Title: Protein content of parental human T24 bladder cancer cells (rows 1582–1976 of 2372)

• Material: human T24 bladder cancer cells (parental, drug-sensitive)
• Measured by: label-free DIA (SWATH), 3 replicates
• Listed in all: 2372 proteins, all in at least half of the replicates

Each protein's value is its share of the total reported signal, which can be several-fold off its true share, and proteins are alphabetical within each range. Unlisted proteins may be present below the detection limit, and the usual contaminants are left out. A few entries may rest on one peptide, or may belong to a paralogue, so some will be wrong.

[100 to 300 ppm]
gene	protein id	protein name
A2ML1	A8K2U0	Alpha-2-macroglobulin-like protein 1
AAGAB	Q6PD74	Alpha- and gamma-adaptin-binding protein p34
AARS1	P49588	Alanine--tRNA ligase, cytoplasmic
ABCE1	P61221	ATP-binding cassette sub-family E member 1
ACAA1	P09110	3-ketoacyl-CoA thiolase, peroxisomal
ACBD3	Q9H3P7	Golgi resident protein GCP60
ADIRF	Q15847	Adipogenesis regulatory factor
ADISSP	Q9GZN8	Adipose-secreted signaling protein
ADPRS	Q9NX46	ADP-ribosylhydrolase ARH3
AGPS	O00116	Alkyldihydroxyacetonephosphate synthase, peroxisomal
AKAP8	O43823	A-kinase anchor protein 8
ALAD	P13716	Delta-aminolevulinic acid dehydratase
ANKFY1	Q9P2R3	Rabankyrin-5
AP2A1	O95782	AP-2 complex subunit alpha-1
AP2S1	P53680	AP-2 complex subunit sigma
APPL1	Q9UKG1	DCC-interacting protein 13-alpha
ATG7	O95352	Ubiquitin-like modifier-activating enzyme ATG7
ATP6V1A	P38606	V-type proton ATPase catalytic subunit A
B2M	P61769	Beta-2-microglobulin
BASP1	P80723	Brain acid soluble protein 1
BCL10	O95999	B-cell lymphoma/leukemia 10
CAD	P27708	Multifunctional protein CAD
CALD1	Q05682	Caldesmon
CBX5	P45973	Chromobox protein homolog 5
CCDC86	Q9H6F5	Coiled-coil domain-containing protein 86
CD44	P16070	CD44 antigen
CEBPZ	Q03701	CCAAT/enhancer-binding protein zeta
CHMP1A	Q9HD42	Charged multivesicular body protein 1a
CLINT1	Q14677	Clathrin interactor 1
CNBP	P62633	CCHC-type zinc finger nucleic acid binding protein
CNPY3	Q9BT09	Protein canopy homolog 3
COPS4	Q9BT78	COP9 signalosome complex subunit 4
CTNNA1	P35221	Catenin alpha-1
CUL2	Q13617	Cullin-2
CUL4A	Q13619	Cullin-4A
CYRIB	Q9NUQ9	CYFIP-related Rac1 interactor B
DECR1	Q16698	2,4-dienoyl-CoA reductase [(3E)-enoyl-CoA-producing], mitochondrial
DHPS	P49366	Deoxyhypusine synthase
DLD	P09622	Dihydrolipoyl dehydrogenase, mitochondrial
DNAJB1	P25685	DnaJ homolog subfamily B member 1
DNAJB6	O75190	DnaJ homolog subfamily B member 6
ECHDC1	Q9NTX5	Ethylmalonyl-CoA decarboxylase
EFTUD2	Q15029	116 kDa U5 small nuclear ribonucleoprotein component
EIF3M	Q7L2H7	Eukaryotic translation initiation factor 3 subunit M
ENAH	Q8N8S7	Protein enabled homolog
EPB41L2	O43491	Band 4.1-like protein 2
ERLEC1	Q96DZ1	Endoplasmic reticulum lectin 1
FAM114A2	Q9NRY5	Protein FAM114A2
FAM91A1	Q658Y4	Protein FAM91A1
FDFT1	P37268	Squalene synthase
FH	P07954	Fumarate hydratase, mitochondrial
FIS1	Q9Y3D6	Mitochondrial fission 1 protein
FKBP5	Q13451	Peptidyl-prolyl cis-trans isomerase FKBP5
FLII	Q13045	Protein flightless-1 homolog
GCN1	Q92616	Stalled ribosome sensor GCN1
GOLIM4	O00461	Golgi integral membrane protein 4
GTF2I	P78347	General transcription factor II-I
GTF3C4	Q9UKN8	General transcription factor 3C polypeptide 4
HDDC2	Q7Z4H3	5'-deoxynucleotidase HDDC2
HRAS	P01112	GTPase HRas
HSDL2	Q6YN16	Hydroxysteroid dehydrogenase-like protein 2
IGF2R	P11717	Cation-independent mannose-6-phosphate receptor
IPO4	Q8TEX9	Importin-4
ISOC1	Q96CN7	Isochorismatase domain-containing protein 1
JCHAIN	P01591	Immunoglobulin J chain
KYAT3	Q6YP21	Kynurenine--oxoglutarate transaminase 3
LAGE3	Q14657	EKC/KEOPS complex subunit LAGE3
LAMC2	Q13753	Laminin subunit gamma-2
LEO1	Q8WVC0	RNA polymerase-associated protein LEO1
LIMCH1	Q9UPQ0	LIM and calponin homology domains-containing protein 1
LSM1	O15116	U6 snRNA-associated Sm-like protein LSm1
MAN2B1	O00754	Lysosomal alpha-mannosidase
MFAP1	P55081	Microfibrillar-associated protein 1
MIX23	Q4VC31	Protein MIX23
MVP	Q14764	Major vault protein
NACC1	Q96RE7	Nucleus accumbens-associated protein 1
NAE1	Q13564	NEDD8-activating enzyme E1 regulatory subunit
NAPG	Q99747	Gamma-soluble NSF attachment protein
NDRG1	Q92597	Protein NDRG1
NDUFV2	P19404	NADH dehydrogenase [ubiquinone] flavoprotein 2, mitochondrial
NOB1	Q9ULX3	RNA-binding protein NOB1
NOP58	Q9Y2X3	Nucleolar protein 58
NT5C	Q8TCD5	5'(3')-deoxyribonucleotidase, cytosolic type
NUP54	Q7Z3B4	Nucleoporin p54
OGA	O60502	Protein O-GlcNAcase
PGM1	P36871	Phosphoglucomutase-1
PHLDB1	Q86UU1	Pleckstrin homology-like domain family B member 1
PIP4K2A	P48426	Phosphatidylinositol 5-phosphate 4-kinase type-2 alpha
POFUT1	Q9H488	GDP-fucose protein O-fucosyltransferase 1
POLDIP3	Q9BY77	Polymerase delta-interacting protein 3
POLR2B	P30876	DNA-directed RNA polymerase II subunit RPB2
PPCS	Q9HAB8	Phosphopantothenate--cysteine ligase
PPFIA1	Q13136	Liprin-alpha-1
PPP1R18	Q6NYC8	Phostensin
PPP2R1B	P30154	Serine/threonine-protein phosphatase 2A 65 kDa regulatory subunit A beta isoform
PRPF31	Q8WWY3	U4/U6 small nuclear ribonucleoprotein Prp31
PRPS2	P11908	Ribose-phosphate pyrophosphokinase 2
PSMF1	Q92530	Proteasome inhibitor PI31 subunit
PTPA	Q15257	Serine/threonine-protein phosphatase 2A activator
PTPN11	Q06124	Tyrosine-protein phosphatase non-receptor type 11
PYCR3	Q53H96	Pyrroline-5-carboxylate reductase 3
QARS1	P47897	Glutamine--tRNA ligase
RAB21	Q9UL25	Ras-related protein Rab-21
RAC2	P15153	Ras-related C3 botulinum toxin substrate 2
RASA1	P20936	Ras GTPase-activating protein 1
RBBP7	Q16576	Histone-binding protein RBBP7
RBM10	P98175	RNA-binding protein 10
RBM17	Q96I25	Splicing factor 45
RELCH	Q9P260	RAB11-binding protein RELCH
RNPEP	Q9H4A4	Aminopeptidase B
RTCA	O00442	RNA 3'-terminal phosphate cyclase
SAMHD1	Q9Y3Z3	Deoxynucleoside triphosphate triphosphohydrolase SAMHD1
SCAMP3	O14828	Secretory carrier-associated membrane protein 3
SELENOH	Q8IZQ5	Selenoprotein H
SERPINH1	P50454	Serpin H1
SF3B6	Q9Y3B4	Splicing factor 3B subunit 6
SFXN1	Q9H9B4	Sideroflexin-1
SH3GLB2	Q9NR46	Endophilin-B2
SHMT2	P34897	Serine hydroxymethyltransferase, mitochondrial
SLC25A5	P05141	ADP/ATP translocase 2
SMC1A	Q14683	Structural maintenance of chromosomes protein 1A
SNTB2	Q13425	Beta-2-syntrophin
SNX1	Q13596	Sorting nexin-1
SNX5	Q9Y5X3	Sorting nexin-5
SRRM1	Q8IYB3	Serine/arginine repetitive matrix protein 1
STAT1	P42224	Signal transducer and activator of transcription 1-alpha/beta
STOML2	Q9UJZ1	Stomatin-like protein 2, mitochondrial
STX10	O60499	Syntaxin-10
TBK1	Q9UHD2	Serine/threonine-protein kinase TBK1
TBL3	Q12788	Transducin beta-like protein 3
TCEA1	P23193	Transcription elongation factor A protein 1
TLE3	Q04726	Transducin-like enhancer protein 3
TMA16	Q96EY4	Translation machinery-associated protein 16
TRAP1	Q12931	Heat shock protein 75 kDa, mitochondrial
TWF1	Q12792	Twinfilin-1
U2SURP	O15042	U2 snRNP-associated SURP motif-containing protein
UBA3	Q8TBC4	NEDD8-activating enzyme E1 catalytic subunit
UBR4	Q5T4S7	E3 ubiquitin-protein ligase UBR4
UCK2	Q9BZX2	Uridine-cytidine kinase 2
USP15	Q9Y4E8	Ubiquitin carboxyl-terminal hydrolase 15
USP8	P40818	Ubiquitin carboxyl-terminal hydrolase 8
WASH6P	Q9NQA3	WAS protein family homolog 6

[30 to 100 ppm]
gene	accession	name
ACADM	P11310	Medium-chain specific acyl-CoA dehydrogenase, mitochondrial
ACIN1	Q9UKV3	Apoptotic chromatin condensation inducer in the nucleus
ADNP	Q9H2P0	Activity-dependent neuroprotector homeobox protein
ADPGK	Q9BRR6	ADP-dependent glucokinase
ALDH4A1	P30038	Delta-1-pyrroline-5-carboxylate dehydrogenase, mitochondrial
AP1S2	P56377	AP-1 complex subunit sigma-2
AP2B1	P63010	AP-2 complex subunit beta
AQR	O60306	RNA helicase aquarius
ARFGAP3	Q9NP61	ADP-ribosylation factor GTPase-activating protein 3
ARFGEF1	Q9Y6D6	Brefeldin A-inhibited guanine nucleotide-exchange protein 1
ARHGAP17	Q68EM7	Rho GTPase-activating protein 17
ARPC3	O15145	Actin-related protein 2/3 complex subunit 3
ASAH1	Q13510	Acid ceramidase
ASF1B	Q9NVP2	Histone chaperone ASF1B
ASPSCR1	Q9BZE9	Tether containing UBX domain for GLUT4
ATP5PO	P48047	ATP synthase peripheral stalk subunit OSCP, mitochondrial
AVL9	Q8NBF6	Late secretory pathway protein AVL9 homolog
BCAT2	O15382	Branched-chain-amino-acid aminotransferase, mitochondrial
BCLAF1	Q9NYF8	Bcl-2-associated transcription factor 1
BPNT1	O95861	3'(2'),5'-bisphosphate nucleotidase 1
BST2	Q10589	Bone marrow stromal antigen 2
BZW2	Q9Y6E2	eIF5-mimic protein 1
CAND1	Q86VP6	Cullin-associated NEDD8-dissociated protein 1
CAP2	P40123	Adenylyl cyclase-associated protein 2
CAPZA2	P47755	F-actin-capping protein subunit alpha-2
CASP8	Q14790	Caspase-8
CAV1	Q03135	Caveolin-1
CC2D1A	Q6P1N0	Coiled-coil and C2 domain-containing protein 1A
CD109	Q6YHK3	CD109 antigen
CDC42EP4	Q9H3Q1	Cdc42 effector protein 4
CDC5L	Q99459	Cell division cycle 5-like protein
CFB	P00751	Complement factor B
CHAMP1	Q96JM3	Chromosome alignment-maintaining phosphoprotein 1
CHCHD3	Q9NX63	MICOS complex subunit MIC19
CIAO1	O76071	Probable cytosolic iron-sulfur protein assembly protein CIAO1
CKAP5	Q14008	Cytoskeleton-associated protein 5
CMAS	Q8NFW8	N-acylneuraminate cytidylyltransferase
CMC2	Q9NRP2	COX assembly mitochondrial protein 2 homolog
COA6	Q5JTJ3	Cytochrome c oxidase assembly factor 6 homolog
COASY	Q13057	Bifunctional coenzyme A synthase
COL6A3	P12111	Collagen alpha-3(VI) chain
COPS2	P61201	COP9 signalosome complex subunit 2
CSRP2	Q16527	Cysteine and glycine-rich protein 2
CTBP1	Q13363	C-terminal-binding protein 1
CTNNBL1	Q8WYA6	Beta-catenin-like protein 1
CTNND1	O60716	Catenin delta-1
CXADR	P78310	Coxsackievirus and adenovirus receptor
CYB5A	P00167	Cytochrome b5
CYB5R3	P00387	NADH-cytochrome b5 reductase 3
CYBB	P04839	NADPH oxidase 2
DCAF8	Q5TAQ9	DDB1- and CUL4-associated factor 8
DCTN4	Q9UJW0	Dynactin subunit 4
DCTPP1	Q9H773	dCTP pyrophosphatase 1
DDX54	Q8TDD1	ATP-dependent RNA helicase DDX54
DEF6	Q9H4E7	Differentially expressed in FDCP 6 homolog
DHX16	O60231	Pre-mRNA-splicing factor ATP-dependent RNA helicase DHX16
DLG1	Q12959	Disks large homolog 1
DNAJC10	Q8IXB1	DnaJ homolog subfamily C member 10
DNAJC7	Q99615	DnaJ homolog subfamily C member 7
DPF2	Q92785	Zinc finger protein ubi-d4
DPP3	Q9NY33	Dipeptidyl peptidase 3
DST	Q03001	Dystonin
ECHS1	P30084	Enoyl-CoA hydratase, mitochondrial
EFEMP1	Q12805	EGF-containing fibulin-like extracellular matrix protein 1
EHD2	Q9NZN4	EH domain-containing protein 2
EIF2B1	Q14232	Translation initiation factor eIF2B subunit alpha
EIF2B2	P49770	Translation initiation factor eIF2B subunit beta
EIF2S3	P41091	Eukaryotic translation initiation factor 2 subunit 3
EIPR1	Q53HC9	EARP and GARP complex-interacting protein 1
ELP3	Q9H9T3	Elongator complex protein 3
EML3	Q32P44	Echinoderm microtubule-associated protein-like 3
EML4	Q9HC35	Echinoderm microtubule-associated protein-like 4
EPS15	P42566	Epidermal growth factor receptor substrate 15
ERAP1	Q9NZ08	Endoplasmic reticulum aminopeptidase 1
ERGIC1	Q969X5	Endoplasmic reticulum-Golgi intermediate compartment protein 1
ERP44	Q9BS26	Endoplasmic reticulum resident protein 44
EXOSC9	Q06265	Exosome complex component RRP45
F13A1	P00488	Coagulation factor XIII A chain
FBLIM1	Q8WUP2	Filamin-binding LIM protein 1
FERMT2	Q96AC1	Fermitin family homolog 2
FHL1	Q13642	Four and a half LIM domains protein 1
FNTA	P49354	Protein farnesyltransferase/geranylgeranyltransferase type-1 subunit alpha
FXR1	P51114	RNA-binding protein FXR1
GARS1	P41250	Glycine--tRNA ligase
GLYR1	Q49A26	Cytokine-like nuclear factor N-PAC
GMPR2	Q9P2T1	GMP reductase 2
GPD1L	Q8N335	Glycerol-3-phosphate dehydrogenase 1-like protein
GSR	P00390	Glutathione reductase, mitochondrial
GUK1	Q16774	Guanylate kinase
HADH	Q16836	Hydroxyacyl-coenzyme A dehydrogenase, mitochondrial
HADHA	P40939	Trifunctional enzyme subunit alpha, mitochondrial
HEXA	P06865	Beta-hexosaminidase subunit alpha
HLA-E	P13747	HLA class I histocompatibility antigen, alpha chain E
HOOK3	Q86VS8	Protein Hook homolog 3
HP1BP3	Q5SSJ5	Heterochromatin protein 1-binding protein 3
HS1BP3	Q53T59	HCLS1-binding protein 3
HSD17B10	Q99714	3-hydroxyacyl-CoA dehydrogenase type-2
IAH1	Q2TAA2	Isoamyl acetate-hydrolyzing esterase 1 homolog
ID1	P41134	DNA-binding protein inhibitor ID-1
IDH3A	P50213	Isocitrate dehydrogenase [NAD] subunit alpha, mitochondrial
IGF2BP2	Q9Y6M1	Insulin-like growth factor 2 mRNA-binding protein 2
IGFBP7	Q16270	Insulin-like growth factor-binding protein 7
ITGA3	P26006	Integrin alpha-3
KEAP1	Q14145	Kelch-like ECH-associated protein 1
KIF2A	O00139	Kinesin-like protein KIF2A
KLC2	Q9H0B6	Kinesin light chain 2
KPNA1	P52294	Importin subunit alpha-5
L1RE1	Q9UN81	LINE-1 retrotransposable element ORF1 protein
LAMC1	P11047	Laminin subunit gamma-1
LEMD2	Q8NC56	LEM domain-containing protein 2
LLGL1	Q15334	Lethal(2) giant larvae protein homolog 1
LMO7	Q8WWI1	LIM domain only protein 7
LRBA	P50851	Lipopolysaccharide-responsive and beige-like anchor protein
LSS	P48449	Lanosterol synthase
LZTFL1	Q9NQ48	Leucine zipper transcription factor-like protein 1
MACF1	Q9UPN3	Microtubule-actin cross-linking factor 1, isoforms 1/2/3/4/5
MAP3K20	Q9NYL2	Mitogen-activated protein kinase kinase kinase 20
MAPK3	P27361	Mitogen-activated protein kinase 3
MAX	P61244	Protein max
MBD2	Q9UBB5	Methyl-CpG-binding domain protein 2
MCCC2	Q9HCC0	Methylcrotonoyl-CoA carboxylase beta chain, mitochondrial
MEAK7	Q6P9B6	MTOR-associated protein MEAK7
MED1	Q15648	Mediator of RNA polymerase II transcription subunit 1
MESD	Q14696	LRP chaperone MESD
METAP2	P50579	Methionine aminopeptidase 2
MIEN1	Q9BRT3	Migration and invasion enhancer 1
MMP14	P50281	Matrix metalloproteinase-14
MMS19	Q96T76	MMS19 nucleotide excision repair protein homolog
MPST	P25325	3-mercaptopyruvate sulfurtransferase
MRPL22	Q9NWU5	Large ribosomal subunit protein uL22m
MRPL50	Q8N5N7	Large ribosomal subunit protein mL50
MRPS23	Q9Y3D9	Small ribosomal subunit protein mS23
MRPS28	Q9Y2Q9	Small ribosomal subunit protein bS1m
MRPS31	Q92665	Small ribosomal subunit protein mS31
MRTO4	Q9UKD2	mRNA turnover protein 4 homolog
MVB12A	Q96EY5	Multivesicular body subunit 12A
MYD88	Q99836	Myeloid differentiation primary response protein MyD88
MYH11	P35749	Myosin-11
MYO1B	O43795	Unconventional myosin-Ib
NAGA	P17050	Alpha-N-acetylgalactosaminidase
NAT10	Q9H0A0	RNA cytidine acetyltransferase
NCKAP1	Q9Y2A7	Nck-associated protein 1
NECAP1	Q8NC96	Adaptin ear-binding coat-associated protein 1
NEXN	Q0ZGT2	Nexilin
NKRF	O15226	NF-kappa-B-repressing factor
NOC4L	Q9BVI4	Nucleolar complex protein 4 homolog
NOP56	O00567	Nucleolar protein 56
NOP9	Q86U38	Nucleolar protein 9
NUDCD1	Q96RS6	NudC domain-containing protein 1
NUDT2	P50583	Bis(5'-nucleosyl)-tetraphosphatase [asymmetrical]
NUP188	Q5SRE5	Nucleoporin NUP188
NUP205	Q92621	Nuclear pore complex protein Nup205
NUP214	P35658	Nuclear pore complex protein Nup214
OAT	P04181	Ornithine aminotransferase, mitochondrial
OCIAD1	Q9NX40	OCIA domain-containing protein 1
OGT	O15294	UDP-N-acetylglucosamine--peptide N-acetylglucosaminyltransferase 110 kDa subunit
PALLD	Q8WX93	Palladin
PARP1	P09874	Poly [ADP-ribose] polymerase 1
PAWR	Q96IZ0	PRKC apoptosis WT1 regulator protein
PAXX	Q9BUH6	Protein PAXX
PDCL3	Q9H2J4	Phosducin-like protein 3
PDHA1	P08559	Pyruvate dehydrogenase E1 component subunit alpha, somatic form, mitochondrial
PFKM	P08237	ATP-dependent 6-phosphofructokinase, muscle type
PIK3R4	Q99570	Phosphoinositide 3-kinase regulatory subunit 4
PIP4K2C	Q8TBX8	Phosphatidylinositol 5-phosphate 4-kinase type-2 gamma
PKIG	Q9Y2B9	cAMP-dependent protein kinase inhibitor gamma
PKN2	Q16513	Serine/threonine-protein kinase N2
PKP3	Q9Y446	Plakophilin-3
PNO1	Q9NRX1	RNA-binding protein PNO1
POLA2	Q14181	DNA polymerase alpha subunit B
POLR2G	P62487	DNA-directed RNA polymerase II subunit RPB7
PPIG	Q13427	Peptidyl-prolyl cis-trans isomerase G
PPIH	O43447	Peptidyl-prolyl cis-trans isomerase H
PPP1R8	Q12972	Nuclear inhibitor of protein phosphatase 1
PPP4C	P60510	Serine/threonine-protein phosphatase 4 catalytic subunit
PPP4R1	Q8TF05	Serine/threonine-protein phosphatase 4 regulatory subunit 1
PRKDC	P78527	DNA-dependent protein kinase catalytic subunit
PRKRA	O75569	Interferon-inducible double-stranded RNA-dependent protein kinase activator A
PRRC2A	P48634	Protein PRRC2A
PTBP3	O95758	Polypyrimidine tract-binding protein 3
PURA	Q00577	Transcriptional activator protein Pur-alpha
PURB	Q96QR8	Transcriptional regulator protein Pur-beta
PUS1	Q9Y606	Pseudouridylate synthase 1 homolog
PWP2	Q15269	Periodic tryptophan protein 2 homolog
PYGB	P11216	Glycogen phosphorylase, brain form
Q6ZSR9	Q6ZSR9	Uncharacterized protein FLJ45252
QDPR	P09417	Dihydropteridine reductase
RAB13	P51153	Ras-related protein Rab-13
RAB2A	P61019	Ras-related protein Rab-2A
RAB3GAP2	Q9H2M9	Rab3 GTPase-activating protein non-catalytic subunit
RANBP2	P49792	E3 SUMO-protein ligase RanBP2
RDX	P35241	Radixin
RNF7	Q9UBF6	RING-box protein 2
RO60	P10155	RNA-binding protein RO60
ROCK1	Q13464	Rho-associated protein kinase 1
RPIA	P49247	Ribose-5-phosphate isomerase
RPP30	P78346	Ribonuclease P protein subunit p30
RPS27L	Q71UM5	Ribosomal protein eS27-like
RRM2B	Q7LG56	Ribonucleoside-diphosphate reductase subunit M2 B
RRP1	P56182	Ribosomal RNA processing protein 1 homolog A
RRP15	Q9Y3B9	RRP15-like protein
RTF1	Q92541	RNA polymerase-associated protein RTF1 homolog
S100A8	P05109	Protein S100-A8
SCAMP2	O15127	Secretory carrier-associated membrane protein 2
SCAP	Q12770	Sterol regulatory element-binding protein cleavage-activating protein
SCFD1	Q8WVM8	Sec1 family domain-containing protein 1
SEC24D	O94855	Protein transport protein Sec24D
SEPTIN11	Q9NVA2	Septin-11
SERINC1	Q9NRX5	Serine incorporator 1
SERPINB1	P30740	Leukocyte elastase inhibitor
SH3KBP1	Q96B97	SH3 domain-containing kinase-binding protein 1
SKIC3	Q6PGP7	Superkiller complex protein 3
SLC25A3	Q00325	Solute carrier family 25 member 3
SMARCA4	P51532	SWI/SNF-related matrix-associated actin-dependent regulator of chromatin subfamily A member 4
SMARCA5	O60264	SWI/SNF-related matrix-associated actin-dependent regulator of chromatin subfamily A member 5
SMARCD2	Q92925	SWI/SNF-related matrix-associated actin-dependent regulator of chromatin subfamily D member 2
SMC3	Q9UQE7	Structural maintenance of chromosomes protein 3
SNX3	O60493	Sorting nexin-3
SORBS3	O60504	Vinexin
SOWAHC	Q53LP3	Ankyrin repeat domain-containing protein SOWAHC
SPAG9	O60271	C-Jun-amino-terminal kinase-interacting protein 4
STAT3	P40763	Signal transducer and activator of transcription 3
STK10	O94804	Serine/threonine-protein kinase 10
STRN	O43815	Striatin
SUCLA2	Q9P2R7	Succinate--CoA ligase [ADP-forming] subunit beta, mitochondrial
SUMO1	P63165	Small ubiquitin-related modifier 1
SYAP1	Q96A49	Synapse-associated protein 1
TBC1D22A	Q8WUA7	TBC1 domain family member 22A
TFRC	P02786	Transferrin receptor protein 1
THOC6	Q86W42	THO complex subunit 6
TIA1	P31483	Cytotoxic granule associated RNA binding protein TIA1
TM9SF3	Q9HD45	Transmembrane 9 superfamily member 3
TMEM165	Q9HC07	Putative divalent cation/proton antiporter TMEM165
TRIM25	Q14258	E3 ubiquitin/ISG15 ligase TRIM25
TRIP6	Q15654	Thyroid receptor-interacting protein 6
TRMT1	Q9NXH9	tRNA (guanine(26)-N(2))-dimethyltransferase
TSC22D4	Q9Y3Q8	TSC22 domain family protein 4
TSN	Q15631	Translin
TST	Q16762	Thiosulfate sulfurtransferase
TTC38	Q5R3I4	Tetratricopeptide repeat protein 38
UBA6	A0AVT1	Ubiquitin-like modifier-activating enzyme 6
UBAP2	Q5T6F2	Ubiquitin-associated protein 2
UBE2O	Q9C0C9	(E3-independent) E2 ubiquitin-conjugating enzyme
UGGT1	Q9NYU2	UDP-glucose:glycoprotein glucosyltransferase 1
UPK1B	O75841	Uroplakin-1b
VPS29	Q9UBQ0	Vacuolar protein sorting-associated protein 29
VPS36	Q86VN1	Vacuolar protein-sorting-associated protein 36
VPS51	Q9UID3	Vacuolar protein sorting-associated protein 51 homolog
VTI1B	Q9UEU0	Vesicle transport through interaction with t-SNAREs homolog 1B
XPO7	Q9UIA9	Exportin-7
YKT6	O15498	Synaptobrevin homolog YKT6
YLPM1	P49750	YLP motif-containing protein 1
ZGPAT	Q8N5A5	Zinc finger CCCH-type with G patch domain-containing protein